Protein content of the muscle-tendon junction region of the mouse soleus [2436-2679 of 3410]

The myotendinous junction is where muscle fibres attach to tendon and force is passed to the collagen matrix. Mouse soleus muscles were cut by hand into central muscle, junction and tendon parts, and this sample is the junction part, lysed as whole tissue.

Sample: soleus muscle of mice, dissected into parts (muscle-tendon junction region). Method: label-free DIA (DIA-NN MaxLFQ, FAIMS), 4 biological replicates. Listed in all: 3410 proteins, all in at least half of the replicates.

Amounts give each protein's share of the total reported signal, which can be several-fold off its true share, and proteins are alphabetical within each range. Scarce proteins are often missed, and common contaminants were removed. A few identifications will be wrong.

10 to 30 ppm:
- Abcb1a ATP-dependent translocase ABCB1
- Abhd5 1-acylglycerol-3-phosphate O-acyltransferase ABHD5
- Agrn Agrin
- Agtrap Type-1 angiotensin II receptor-associated protein
- Alpk2 Alpha-protein kinase 2
- Ankle2 Ankyrin repeat and LEM domain-containing protein 2
- Aox1 Aldehyde oxidase 1
- Ap1m1 AP-1 complex subunit mu-1
- Ap3m1 AP-3 complex subunit mu-1
- Aprt Adenine phosphoribosyltransferase
- Arfgap3 ADP-ribosylation factor GTPase-activating protein 3
- Arhgef6 Rho guanine nucleotide exchange factor 6
- Atp6v1d V-type proton ATPase subunit D
- Aven Cell death regulator Aven
- Bet1l BET1-like protein
- Cc2d1b Coiled-coil and C2 domain-containing protein 1B
- Ccpg1 Cell cycle progression protein 1
- Cebpzos Protein CEBPZOS
- Cnpy3 Protein canopy homolog 3
- Cpxm2 Inactive carboxypeptidase-like protein X2
- Csrp1 Cysteine and glycine-rich protein 1
- Ctnnd1 Catenin delta-1
- Dcaf8 DDB1- and CUL4-associated factor 8
- Dhx29 ATP-dependent RNA helicase DHX29
- Dkc1 H/ACA ribonucleoprotein complex subunit DKC1
- Dlg1 Disks large homolog 1
- Dnajc10 DnaJ homolog subfamily C member 10
- Dnajc21 DnaJ homolog subfamily C member 21
- Dpep1 Dipeptidase 1
- Dtd1 D-aminoacyl-tRNA deacylase 1
- Exoc2 Exocyst complex component 2
- Ezr Ezrin
- Fhip1a FHF complex subunit HOOK-interacting protein 1A
- Gab1 GRB2-associated-binding protein 1
- Ganab Neutral alpha-glucosidase AB
- Gcn1 Stalled ribosome sensor GCN1
- Hdgfl2 Hepatoma-derived growth factor-related protein 2
- Hexim1 Protein HEXIM1
- Hnrnpul1 Heterogeneous nuclear ribonucleoprotein U-like protein 1
- Ipo13 Importin-13
- Ipo5 Importin-5
- Irf2bp2 Interferon regulatory factor 2-binding protein 2
- Irgm1 Immunity-related GTPase family M protein 1
- Itih3 Inter-alpha-trypsin inhibitor heavy chain H3
- Jak1 Tyrosine-protein kinase JAK1
- Khdrbs3 KH domain-containing, RNA-binding, signal transduction-associated protein 3
- Lifr Leukemia inhibitory factor receptor
- Lipe Hormone-sensitive lipase
- Lrrc47 Leucine-rich repeat-containing protein 47
- Macroh2a2 Core histone macro-H2A.2
- Maip1 m-AAA protease-interacting protein 1, mitochondrial
- Maoa Amine oxidase [flavin-containing] A
- Mcam Cell surface glycoprotein MUC18
- Memo1 Protein MEMO1
- Meox2 Homeobox protein MOX-2
- Mfn2 Mitofusin-2
- Mmaa Methylmalonic aciduria type A homolog, mitochondrial
- Mmrn2 Multimerin-2
- Mprip Myosin phosphatase Rho-interacting protein
- Mrps26 Small ribosomal subunit protein mS26
- Mrps35 Small ribosomal subunit protein mS35
- Mxra7 Matrix-remodeling-associated protein 7
- Myh7b Myosin-7B
- Necap2 Adaptin ear-binding coat-associated protein 2
- Nid2 Nidogen-2
- Nrbp1 Nuclear receptor-binding protein
- Nsdhl Sterol-4-alpha-carboxylate 3-dehydrogenase, decarboxylating
- Nup133 Nuclear pore complex protein Nup133
- Nup98 Nuclear pore complex protein Nup98-Nup96
- Nutf2 Nuclear transport factor 2
- Otud7b OTU domain-containing protein 7B
- Paip1 Polyadenylate-binding protein-interacting protein 1
- Pi4ka Phosphatidylinositol 4-kinase alpha
- Pkn2 Serine/threonine-protein kinase N2
- Popdc1 Popeye domain-containing protein 1
- Ppip5k1 Inositol hexakisphosphate and diphosphoinositol-pentakisphosphate kinase 1
- Ppl Periplakin
- Ppp6r1 Serine/threonine-protein phosphatase 6 regulatory subunit 1
- Ppt1 Palmitoyl-protein thioesterase 1
- Prpf6 Pre-mRNA-processing factor 6
- Psip1 PC4 and SFRS1-interacting protein
- Ptcd3 Small ribosomal subunit protein mS39
- Ptrh2 Peptidyl-tRNA hydrolase 2, mitochondrial
- Pycr2 Pyrroline-5-carboxylate reductase 2
- Pycr3 Pyrroline-5-carboxylate reductase 3
- Rab3a Ras-related protein Rab-3A
- Reps1 RalBP1-associated Eps domain-containing protein 1
- Rpia Ribose-5-phosphate isomerase
- Sart1 U4/U6.U5 tri-snRNP-associated protein 1
- Scfd2 Sec1 family domain-containing protein 2
- Scpep1 Retinoid-inducible serine carboxypeptidase
- Scyl2 SCY1-like protein 2
- Sec61b Protein transport protein Sec61 subunit beta
- Sh3bgrl3 SH3 domain-binding glutamic acid-rich-like protein 3
- Slc12a4 Solute carrier family 12 member 4
- Snrpb2 U2 small nuclear ribonucleoprotein B''
- Sugp2 SURP and G-patch domain-containing protein 2
- Syne1 Nesprin-1
- Synj1 Synaptojanin-1
- Tars2 Threonine--tRNA ligase, mitochondrial
- Tbx15 T-box transcription factor TBX15
- Tceal5 Transcription elongation factor A protein-like 5
- Tefm Transcription elongation factor, mitochondrial
- Top2b DNA topoisomerase 2-beta
- Trmt10c tRNA methyltransferase 10 homolog C
- Tsc22d3 TSC22 domain family protein 3
- Ube2r2 Ubiquitin-conjugating enzyme E2 R2
- Ube3a Ubiquitin-protein ligase E3A
- Ugdh UDP-glucose 6-dehydrogenase
- Uqcc5 Ubiquinol-cytochrome c reductase complex assembly factor 5
- Usp7 Ubiquitin carboxyl-terminal hydrolase 7
- Xrn2 5'-3' exoribonuclease 2
- Zfpl1 Zinc finger protein-like 1

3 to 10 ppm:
- Abcc9 ATP-binding cassette sub-family C member 9
- Abl2 Tyrosine-protein kinase ABL2
- Abra Actin-binding Rho-activating protein
- Actr10 Actin-related protein 10
- Agfg1 Arf-GAP domain and FG repeat-containing protein 1
- Alad Delta-aminolevulinic acid dehydratase
- Aldh3a1 Aldehyde dehydrogenase, dimeric NADP-preferring
- Ankrd23 Ankyrin repeat domain-containing protein 23
- Anp32e Acidic leucine-rich nuclear phosphoprotein 32 family member E
- Arfgef2 Brefeldin A-inhibited guanine nucleotide-exchange protein 2
- Arhgap10 Rho GTPase-activating protein 10
- Atxn10 Ataxin-10
- Bcam Basal cell adhesion molecule
- Bicd2 Protein bicaudal D homolog 2
- Bud31 Protein BUD31 homolog
- Ccar1 Cell division cycle and apoptosis regulator protein 1
- Ccdc6 Coiled-coil domain-containing protein 6
- Cdc34 Ubiquitin-conjugating enzyme E2 R1
- Cdc5l Cell division cycle 5-like protein
- Celf2 CUGBP Elav-like family member 2
- Chd4 Chromodomain-helicase-DNA-binding protein 4
- Cnn2 Calponin-2
- Cnpy4 Protein canopy homolog 4
- Cnst Consortin
- Colgalt1 Procollagen galactosyltransferase 1
- Copg2 Coatomer subunit gamma-2
- Cstf2t Cleavage stimulation factor subunit 2 tau variant
- Cyfip1 Cytoplasmic FMR1-interacting protein 1
- D17h6s53e Uncharacterized protein C6orf47 homolog
- Dctn6 Dynactin subunit 6
- Dnajc9 DnaJ homolog subfamily C member 9
- Emc4 ER membrane protein complex subunit 4
- Erap1 Endoplasmic reticulum aminopeptidase 1
- Erlin1 Erlin-1
- Exoc7 Exocyst complex component 7
- Fdps Farnesyl pyrophosphate synthase
- Fdxr NADPH:adrenodoxin oxidoreductase, mitochondrial
- Fgfrl1 Fibroblast growth factor receptor-like 1
- Fkbp9 Peptidyl-prolyl cis-trans isomerase FKBP9
- Fnbp1 Formin-binding protein 1
- Fnbp4 Formin-binding protein 4
- Fnta Protein farnesyltransferase/geranylgeranyltransferase type-1 subunit alpha
- Gnl1 Guanine nucleotide-binding protein-like 1
- Grsf1 G-rich sequence factor 1
- Gucy1b1 Guanylate cyclase soluble subunit beta-1
- Guk1 Guanylate kinase
- Hapln1 Hyaluronan and proteoglycan link protein 1
- Hars2 Histidine--tRNA ligase, mitochondrial
- Hccs Holocytochrome c-type synthase
- Hmcn2 Hemicentin-2
- Hprt1 Hypoxanthine-guanine phosphoribosyltransferase
- Hras GTPase HRas
- Jmy Junction-mediating and -regulatory protein
- Lancl1 Glutathione S-transferase LANCL1
- Lcp1 Plastin-2
- Lgals3 Galectin-3
- Lsm4 U6 snRNA-associated Sm-like protein LSm4
- Map4k5 Mitogen-activated protein kinase kinase kinase kinase 5
- Map6 Microtubule-associated protein 6
- Mical1 [F-actin]-monooxygenase MICAL1
- Mrc2 C-type mannose receptor 2
- Mrpl37 Large ribosomal subunit protein mL37
- Mrps18a Large ribosomal subunit protein mL66
- Mrps9 Small ribosomal subunit protein uS9m
- Naa15 N-alpha-acetyltransferase 15, NatA auxiliary subunit
- Nfic Nuclear factor 1 C-type
- Nol3 Nucleolar protein 3
- Nos1 Nitric oxide synthase 1
- Nt5c1a Cytosolic 5'-nucleotidase 1A
- Nup214 Nuclear pore complex protein Nup214
- Oga Protein O-GlcNAcase
- Osbpl9 Oxysterol-binding protein-related protein 9
- Oxsm 3-oxoacyl-[acyl-carrier-protein] synthase, mitochondrial
- P4ha2 Prolyl 4-hydroxylase subunit alpha-2
- Pafah1b2 Platelet-activating factor acetylhydrolase IB subunit alpha2
- Papss2 Bifunctional 3'-phosphoadenosine 5'-phosphosulfate synthase 2
- Pcbd2 Pterin-4-alpha-carbinolamine dehydratase 2
- Pds5b Sister chromatid cohesion protein PDS5 homolog B
- Pelo Protein pelota homolog
- Polr2b DNA-directed RNA polymerase II subunit RPB2
- Ppcs Phosphopantothenate--cysteine ligase
- Ppih Peptidyl-prolyl cis-trans isomerase H
- Ppp1r8 Nuclear inhibitor of protein phosphatase 1
- Prmt5 Protein arginine N-methyltransferase 5
- Psmb5 Proteasome subunit beta type-5
- Ptpn1 Tyrosine-protein phosphatase non-receptor type 1
- Ptpra Receptor-type tyrosine-protein phosphatase alpha
- Qrich1 Transcriptional regulator QRICH1
- Rabggtb Geranylgeranyl transferase type-2 subunit beta
- Rap2a Ras-related protein Rap-2a
- Rcsd1 CapZ-interacting protein
- Rhot2 Mitochondrial Rho GTPase 2
- Rock1 Rho-associated protein kinase 1
- Rps15 Small ribosomal subunit protein uS19
- Rras2 Ras-related protein R-Ras2
- Ruvbl2 RuvB-like 2
- Sap30bp SAP30-binding protein
- Sdf2 Stromal cell-derived factor 2
- Sec63 Translocation protein SEC63 homolog
- Selenoh Selenoprotein H
- Selenoo Protein adenylyltransferase SelO, mitochondrial
- Slc44a1 Choline transporter-like protein 1
- Smarce1 SWI/SNF-related matrix-associated actin-dependent regulator of chromatin subfamily E member 1
- Snf8 Vacuolar-sorting protein SNF8
- Snu13 NHP2-like protein 1
- Snx9 Sorting nexin-9
- Ssr3 Translocon-associated protein subunit gamma
- St3gal5 Lactosylceramide alpha-2,3-sialyltransferase
- Stat5a/Stat5b Signal transducer and activator of transcription 5A
- Stoml2 Stomatin-like protein 2, mitochondrial
- Stxbp1 Syntaxin-binding protein 1
- Sult1a1 Sulfotransferase 1A1
- Sympk Symplekin
- Tars3 Threonine--tRNA ligase 2, cytoplasmic
- Tbc1d9b TBC1 domain family member 9B
- Timm10b Mitochondrial import inner membrane translocase subunit Tim10 B
- Timm8b Mitochondrial import inner membrane translocase subunit Tim8 B
- Tjp2 Tight junction protein 2
- Tnrc6b Trinucleotide repeat-containing gene 6B protein
- Top3b DNA topoisomerase 3-beta-1
- Trappc12 Trafficking protein particle complex subunit 12
- Trappc6b Trafficking protein particle complex subunit 6B
- Uba6 Ubiquitin-like modifier-activating enzyme 6
- Ufl1 E3 UFM1-protein ligase 1
- Vta1 Vacuolar protein sorting-associated protein VTA1 homolog
- Vti1a Vesicle transport through interaction with t-SNAREs homolog 1A
- Vwf von Willebrand factor
- Wars2 Tryptophan--tRNA ligase, mitochondrial
- Wdr5 WD repeat-containing protein 5
- Xpo1 Exportin-1
- Znf330 Zinc finger protein 330